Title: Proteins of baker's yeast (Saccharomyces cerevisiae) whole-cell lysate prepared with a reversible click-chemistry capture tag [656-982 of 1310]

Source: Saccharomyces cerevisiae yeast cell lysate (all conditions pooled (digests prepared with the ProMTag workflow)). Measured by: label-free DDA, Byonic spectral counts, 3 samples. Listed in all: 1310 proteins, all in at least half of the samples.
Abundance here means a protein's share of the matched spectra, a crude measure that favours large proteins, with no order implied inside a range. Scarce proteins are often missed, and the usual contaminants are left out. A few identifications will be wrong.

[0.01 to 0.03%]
* AAP1 (Alanine/arginine aminopeptidase)
* ACH1 (Acetyl-CoA hydrolase)
* ADE17 (Bifunctional purine biosynthesis protein ADE17)
* ADE4 (Amidophosphoribosyltransferase)
* AIM17 (Probable oxidoreductase AIM17)
* AIM41 (Altered inheritance of mitochondria protein 41, mitochondrial)
* AIM45 (Probable electron transfer flavoprotein subunit alpha, mitochondrial)
* AIM9 (Altered inheritance of mitochondria protein 9, mitochondrial)
* AIP1 (Actin-interacting protein 1)
* ALD3 (Aldehyde dehydrogenase [NAD(P)+] 2)
* APT1 (Adenine phosphoribosyltransferase 1)
* ARC35 (Actin-related protein 2/3 complex subunit 2)
* ARG3 (Ornithine carbamoyltransferase)
* ARG8 (Acetylornithine aminotransferase, mitochondrial)
* ARO7 (Chorismate mutase)
* ARP2 (Actin-related protein 2)
* ASP1 (L-asparaginase 1)
* ATP14 (ATP synthase subunit H, mitochondrial)
* ATP15 (ATP synthase subunit epsilon, mitochondrial)
* ATP16 (ATP synthase subunit delta, mitochondrial)
* ATP18 (ATP synthase subunit J, mitochondrial)
* ATX1 (Copper chaperone ATX1)
* AYR1 (NADPH-dependent 1-acyldihydroxyacetone phosphate reductase)
* BMH2 (Protein BMH2)
* BRE5 (UBP3-associated protein BRE5)
* CAB2 (Phosphopantothenate--cysteine ligase CAB2)
* CAF20 (Cap-associated protein CAF20)
* CAJ1 (Protein CAJ1)
* CAP1 (F-actin-capping protein subunit alpha)
* CCT6 (T-complex protein 1 subunit zeta)
* CDC37 (Hsp90 co-chaperone Cdc37)
* CIC1 (Proteasome-interacting protein CIC1)
* CIR1 (Probable electron transfer flavoprotein subunit beta)
* CKB1 (Casein kinase II subunit beta)
* COX2 (Cytochrome c oxidase subunit 2)
* COX5A (Cytochrome c oxidase subunit 5A, mitochondrial)
* CPP1 (Lipid-anchored plasma membrane protein CPP1)
* CPS1 (Carboxypeptidase S)
* CRM1 (Exportin-1)
* CYM1 (Presequence protease, mitochondrial)
* DAP1 (Damage response protein 1)
* DCS1 (m7GpppX diphosphatase)
* DHH1 (ATP-dependent RNA helicase DHH1)
* DLD1 (D-lactate dehydrogenase [cytochrome] 1, mitochondrial)
* DPH5 (Diphthine methyl ester synthase)
* EBP2 (rRNA-processing protein EBP2)
* ECM15 (UPF0045 protein ECM15)
* ECM4 (Glutathione S-transferase omega-like 2)
* EHT1 (Medium-chain fatty acid ethyl ester synthase/esterase 2)
* ELF1 (Transcription elongation factor 1)
* EMI2 (Putative glucokinase-2)
* EMP24 (Endosomal protein P24B)
* END3 (Actin cytoskeleton-regulatory complex protein END3)
* ENP1 (Essential nuclear protein 1)
* ENT3 (Epsin-3)
* ERB1 (Ribosome biogenesis protein ERB1)
* ERG11 (Lanosterol 14-alpha demethylase CYP51)
* ERG12 (Mevalonate kinase)
* ERG27 (3-keto-steroid reductase ERG27)
* ERG3 (Delta(7)-sterol 5(6)-desaturase ERG3)
* ESS1 (Peptidyl-prolyl cis-trans isomerase ESS1)
* ETR1 (Enoyl-[acyl-carrier-protein] reductase, mitochondrial)
* FES1 (Hsp70 nucleotide exchange factor FES1)
* FPR4 (FK506-binding protein 4)
* FSF1 (Sideroflexin FSF1)
* GAR1 (H/ACA ribonucleoprotein complex subunit GAR1)
* GCV2 (Glycine dehydrogenase (decarboxylating), mitochondrial)
* GDA1 (Guanosine-diphosphatase)
* GGA2 (ADP-ribosylation factor-binding protein GGA2)
* GGC1 (Mitochondrial GTP/GDP carrier protein 1)
* GLC3 (1,4-alpha-glucan-branching enzyme)
* GLC7 (Serine/threonine-protein phosphatase PP1-2)
* GLC8 (Protein GLC8)
* GLO2 (Hydroxyacylglutathione hydrolase, cytoplasmic isozyme)
* GLO3 (ADP-ribosylation factor GTPase-activating protein GLO3)
* GNA1 (Glucosamine 6-phosphate N-acetyltransferase)
* GRX5 (Monothiol glutaredoxin-5, mitochondrial)
* GRX7 (Monothiol glutaredoxin-7)
* GSF2 (Glucose-signaling factor 2)
* GSH1 (Glutamate--cysteine ligase)
* HEM2 (Delta-aminolevulinic acid dehydratase)
* HHO1 (Histone H1)
* HRK1 (Serine/threonine-protein kinase HRK1)
* HUB1 (Ubiquitin-like modifier HUB1)
* HXT3 (Low-affinity glucose transporter HXT3)
* INH1 (F(1)-ATPase inhibitor IF(1), mitochondrial)
* ISD11 (Protein ISD11)
* ISW1 (ISWI chromatin-remodeling complex ATPase ISW1)
* KRE2 (Glycolipid 2-alpha-mannosyltransferase)
* KRE33 (RNA cytidine acetyltransferase)
* KRI1 (Protein KRI1)
* LAP3 (Cysteine proteinase 1, mitochondrial)
* LCB1 (Serine palmitoyltransferase 1)
* LOC1 (60S ribosomal subunit assembly/export protein LOC1)
* LSB3 (LAS seventeen-binding protein 3)
* LSG1 (Large subunit GTPase 1)
* LSM12 (Protein LSM12)
* LSO2 (Protein LSO2)
* LYS2 (L-2-aminoadipate reductase)
* LYS4 (Homoaconitase, mitochondrial)
* LYS9 (Saccharopine dehydrogenase [NADP(+), L-glutamate-forming])
* MAM33 (Mitochondrial acidic protein MAM33)
* MAP1 (Methionine aminopeptidase 1)
* MDG1 (Signal transduction protein MDG1)
* MDM35 (Mitochondrial distribution and morphology protein 35)
* MDM38 (Mitochondrial distribution and morphology protein 38)
* MDY2 (Ubiquitin-like protein MDY2)
* MET10 (Sulfite reductase [NADPH] flavoprotein component)
* MET14 (Adenylyl-sulfate kinase)
* MET16 (Phosphoadenosine phosphosulfate reductase)
* MIA40 (Mitochondrial intermembrane space import and assembly protein 40)
* MIX17 (Mitochondrial intermembrane space cysteine motif-containing protein MIX17)
* MKT1 (Post-transcriptional regulator MKT1)
* MMS2 (Ubiquitin-conjugating enzyme variant MMS2)
* MNN1 (Alpha-1,3-mannosyltransferase MNN1)
* MNN2 (Alpha-1,2-mannosyltransferase MNN2)
* MNP1 (Large ribosomal subunit protein bL12m)
* MRPL28 (Large ribosomal subunit protein mL40)
* MTC1 (Maintenance of telomere capping protein 1)
* NAB2 (Nuclear polyadenylated RNA-binding protein NAB2)
* NAT1 (N-terminal acetyltransferase A complex subunit NAT1)
* NCE102 (Non-classical export protein 2)
* NCP1 (NADPH--cytochrome P450 reductase)
* NFS1 (Cysteine desulfurase, mitochondrial)
* NHP6B (Non-histone chromosomal protein 6B)
* NIF3 (NGG1-interacting factor 3)
* NIT3 (Omega-amidase NIT3)
* NOG1 (Nucleolar GTP-binding protein 1)
* NOG2 (Nucleolar GTP-binding protein 2)
* NOP12 (Nucleolar protein 12)
* NOP16 (Nucleolar protein 16)
* NOP6 (Nucleolar protein 6)
* NOP7 (Pescadillo homolog)
* NOT3 (General negative regulator of transcription subunit 3)
* NPC2 (Phosphatidylglycerol/phosphatidylinositol transfer protein)
* NTH2 (Probable trehalase)
* NUP100 (Nucleoporin NUP100/NSP100)
* NUP60 (Nucleoporin NUP60)
* OAC1 (Mitochondrial oxaloacetate transport protein)
* PAC10 (Prefoldin subunit 3)
* PAR32 (Protein PAR32)
* PAT1 (Deadenylation-dependent mRNA-decapping factor PAT1)
* PBP4 (Protein PBP4)
* PCA1
* PDX1 (Pyruvate dehydrogenase complex protein X component, mitochondrial)
* PHB1 (Prohibitin-1)
* PHB2 (Prohibitin-2)
* PHO3 (Constitutive acid phosphatase)
* PHO8 (Repressible alkaline phosphatase)
* PIM1 (Lon protease homolog, mitochondrial)
* PMT1 (Dolichyl-phosphate-mannose--protein mannosyltransferase 1)
* PMT2 (Dolichyl-phosphate-mannose--protein mannosyltransferase 2)
* PMU1 (Probable phosphoglycerate mutase PMU1)
* POL30 (Proliferating cell nuclear antigen)
* PRD1 (Saccharolysin)
* PRE1 (Proteasome subunit beta type-4)
* PRE10 (Probable proteasome subunit alpha type-7)
* PRE2 (Proteasome subunit beta type-5)
* PRE3 (Proteasome subunit beta type-1)
* PRE4 (Proteasome subunit beta type-7)
* PRE8 (Proteasome subunit alpha type-2)
* PRP43 (Pre-mRNA-splicing factor ATP-dependent RNA helicase PRP43)
* PRS3 (Ribose-phosphate pyrophosphokinase 3)
* PSG1 (PMA1 stabilization in the Golgi protein 1)
* PTC2 (Protein phosphatase 2C homolog 2)
* PUS1 (tRNA pseudouridine synthase 1)
* PUT2 (Delta-1-pyrroline-5-carboxylate dehydrogenase, mitochondrial)
* QCR6 (Cytochrome b-c1 complex subunit 6, mitochondrial)
* QRI1 (UDP-N-acetylglucosamine pyrophosphorylase)
* RAD23 (UV excision repair protein RAD23)
* RCN2 (Regulator of calcineurin 2)
* RDL2 (Thiosulfate sulfurtransferase RDL2, mitochondrial)
* REB1 (DNA-binding protein REB1)
* REE1 (Regulation of enolase protein 1)
* RET2 (Coatomer subunit delta)
* RHO1 (GTP-binding protein RHO1)
* RHO3 (GTP-binding protein RHO3)
* RIB1 (GTP cyclohydrolase-2)
* RIB4 (6,7-dimethyl-8-ribityllumazine synthase)
* RIP1 (Cytochrome b-c1 complex subunit Rieske, mitochondrial)
* RKI1 (Ribose-5-phosphate isomerase)
* RNA1 (Ran GTPase-activating protein 1)
* RNQ1 ([PIN+] prion protein RNQ1)
* RPA43 (DNA-directed RNA polymerase I subunit RPA43)
* RPB10 (DNA-directed RNA polymerases I, II, and III subunit RPABC5)
* RPB8 (DNA-directed RNA polymerases I, II, and III subunit RPABC3)
* RPC19 (DNA-directed RNA polymerases I and III subunit RPAC2)
* RPL29 (Large ribosomal subunit protein eL29)
* RPL33B (Large ribosomal subunit protein eL33B)
* RPL36A (Large ribosomal subunit protein eL36A)
* RPL7B (Large ribosomal subunit protein uL30B)
* RPN12 (26S proteasome regulatory subunit RPN12)
* RPN13 (26S proteasome regulatory subunit RPN13)
* RPN5 (26S proteasome regulatory subunit RPN5)
* RPN6 (26S proteasome regulatory subunit RPN6)
* RPN7 (26S proteasome regulatory subunit RPN7)
* RPN8 (26S proteasome regulatory subunit RPN8)
* RPN9 (26S proteasome regulatory subunit RPN9)
* RPO26 (DNA-directed RNA polymerases I, II, and III subunit RPABC2)
* RPT2 (26S proteasome regulatory subunit 4 homolog)
* RRB1 (Ribosome assembly protein RRB1)
* RRP12 (Ribosomal RNA-processing protein 12)
* RSC8 (Chromatin structure-remodeling complex protein RSC8)
* RSP5 (E3 ubiquitin-protein ligase RSP5)
* SAC1 (Phosphatidylinositol-3-phosphatase SAC1)
* SCD6 (Protein SCD6)
* SCS7 (Ceramide very long chain fatty acid hydroxylase SCS7)
* SCW4 (Probable family 17 glucosidase SCW4)
* SDH2 (Succinate dehydrogenase [ubiquinone] iron-sulfur subunit, mitochondrial)
* SDH8 (Succinate dehydrogenase assembly factor 4, mitochondrial)
* SDO1 (Ribosome maturation protein SDO1)
* SDS24 (Protein SDS24)
* SEC17 (Alpha-soluble NSF attachment protein)
* SEC18 (Vesicular-fusion protein SEC18)
* SEC24 (Protein transport protein SEC24)
* SEC27 (Coatomer subunit beta')
* SEC63 (Protein translocation protein SEC63)
* SEC65 (Signal recognition particle subunit SEC65)
* SMI1 (Cell wall assembly regulator SMI1)
* SNF7 (Vacuolar-sorting protein SNF7)
* SPB1 (27S pre-rRNA (guanosine(2922)-2'-O)-methyltransferase)
* SPE2 (S-adenosylmethionine decarboxylase proenzyme)
* SRM1 (Guanine nucleotide exchange factor SRM1)
* SRP14 (Signal recognition particle subunit SRP14)
* SRP54 (Signal recognition particle subunit SRP54)
* SRP68 (Signal recognition particle subunit SRP68)
* SRV2 (Adenylyl cyclase-associated protein)
* SSB2 (Ribosome-associated molecular chaperone SSB2)
* SSE2 (Heat shock protein homolog SSE2)
* SSO1 (Protein SSO1)
* SSO2 (Protein SSO2)
* STF1 (F(1)-ATPase inhibitor STF1, mitochondrial)
* SUB1 (RNA polymerase II transcriptional coactivator SUB1)
* TAF14 (Transcription initiation factor TFIID subunit 14)
* TCB2 (Tricalbin-2)
* TFG1 (Transcription initiation factor IIF subunit alpha)
* TFS1 (Carboxypeptidase Y inhibitor)
* THO1 (Protein THO1)
* TIF4632 (Eukaryotic initiation factor 4F subunit p130)
* TIM10 (Mitochondrial import inner membrane translocase subunit TIM10)
* TIM13 (Mitochondrial import inner membrane translocase subunit TIM13)
* TIM44 (Mitochondrial import inner membrane translocase subunit TIM44)
* TIM50 (Mitochondrial import inner membrane translocase subunit TIM50)
* TIM9 (Mitochondrial import inner membrane translocase subunit TIM9)
* TMA22 (Translation machinery-associated protein 22)
* TMA7 (Translation machinery-associated protein 7)
* TPM2 (Tropomyosin-2)
* TPS2 (Trehalose-phosphatase)
* TRM1 (tRNA (guanine(26)-N(2))-dimethyltransferase, mitochondrial)
* TRP3 (Multifunctional tryptophan biosynthesis protein)
* TSL1 (Trehalose synthase complex regulatory subunit TSL1)
* TWF1 (Twinfilin-1)
* TY1A-A (Transposon Ty1-A Gag polyprotein)
* TY1A-ER1 (Transposon Ty1-ER1 Gag polyprotein)
* TY1B-MR2 (Transposon Ty1-MR2 Gag-Pol polyprotein)
* UBC1 (Ubiquitin-conjugating enzyme E2 1)
* UBC4 (Ubiquitin-conjugating enzyme E2 4)
* UBP3 (Ubiquitin carboxyl-terminal hydrolase 3)
* UFD1 (Ubiquitin fusion degradation protein 1)
* UFD2 (E4 ubiquitin-protein ligase UFD2)
* URA4 (Dihydroorotase)
* URA5 (Orotate phosphoribosyltransferase 1)
* VIP1 (Inositol hexakisphosphate and diphosphoinositol-pentakisphosphate kinase)
* VMA8 (V-type proton ATPase subunit D)
* VTC2 (Vacuolar transporter chaperone complex subunit 2)
* VTI1 (t-SNARE VTI1)
* WBP1 (Dolichyl-diphosphooligosaccharide--protein glycosyltransferase subunit WBP1)
* XRN1 (5'-3' exoribonuclease 1)
* YAH1 (Adrenodoxin homolog, mitochondrial)
* YAR1 (Ankyrin repeat-containing protein YAR1)
* YBR053C (Uncharacterized protein YBR053C)
* YCF1 (Metal resistance protein YCF1)
* YCR051W (Ankyrin repeat-containing protein YCR051W)
* YDL086W (Putative carboxymethylenebutenolidase)
* YDR391C (Uncharacterized protein YDR391C)
* YER156C (MYG1 protein YER156C)
* YET1 (Endoplasmic reticulum transmembrane protein 1)
* YFH1 (Frataxin homolog, mitochondrial)
* YFR006W (Uncharacterized peptidase YFR006W)
* YGL039W (Putative uncharacterized oxidoreductase YGL039W)
* YGR130C (Uncharacterized protein YGR130C)
* YGR210C (Uncharacterized GTP-binding protein YGR210C)
* YHR097C (Uncharacterized protein YHR097C)
* YHR138C (Uncharacterized protein YHR138C)
* YIL002W-A (Uncharacterized protein YIL002W-A)
* YIP3 (Prenylated Rab acceptor 1)
* YJL055W (LOG family protein YJL055W)
* YJU3 (Monoglyceride lipase)
* YKL033W-A (Probable pseudouridine-5'-phosphatase YKL033W-A)
* YME1 (Mitochondrial inner membrane i-AAA protease supercomplex subunit YME1)
* YMR074C (Uncharacterized protein YMR074C)
* YMR295C (Uncharacterized protein YMR295C)
* YNL108C (Uncharacterized protein YNL108C)
* YNL208W (Uncharacterized protein YNL208W)
* YNR021W (UPF0674 endoplasmic reticulum membrane protein YNR021W)
* YOP1 (Protein YOP1)
* YPD1 (Phosphorelay intermediate protein YPD1)
* YPR127W (Putative pyridoxal reductase)
* YPT52 (GTP-binding protein YPT52)
* YPT7 (Ypt/Rab-type GTPase YPT7)

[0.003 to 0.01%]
* AIM2 (Protein AIM2)
* CIT2 (Citrate synthase, peroxisomal)
* CLC1 (Clathrin light chain)
* COX13 (Cytochrome c oxidase subunit 13, mitochondrial)
* DLD2 (D-2-hydroxyglutarate--pyruvate transhydrogenase DLD2)
* EMG1 (Ribosomal RNA small subunit methyltransferase NEP1)
* ERO1 (Endoplasmic oxidoreductin-1)
* ERV2 (FAD-linked sulfhydryl oxidase ERV2)
* GAD1 (Glutamate decarboxylase)
* HAL5 (Serine/threonine-protein kinase HAL5)
* HXT5
* LEU9 (2-isopropylmalate synthase 2, mitochondrial)
* MDJ1 (DnaJ homolog 1, mitochondrial)
* MRI1 (Methylthioribose-1-phosphate isomerase)
* OSH6 (Oxysterol-binding protein homolog 6)
* PAN5 (2-dehydropantoate 2-reductase)
* PGM1 (Phosphoglucomutase 1)
* PSE1 (Importin subunit beta-3)
* SAS10 (Something about silencing protein 10)
* SER33 (D-3-phosphoglycerate dehydrogenase 2)
* SRP21 (Signal recognition particle subunit SRP21)
* SST2 (Protein SST2)
* TMT1 (Trans-aconitate 3-methyltransferase)
* TOH1 (Probable circularly permuted 1,3-beta-glucanase YJL171C)
* UTP22 (U3 small nucleolar RNA-associated protein 22)
* VPS21 (Vacuolar protein sorting-associated protein 21)
* YJL068C (S-formylglutathione hydrolase)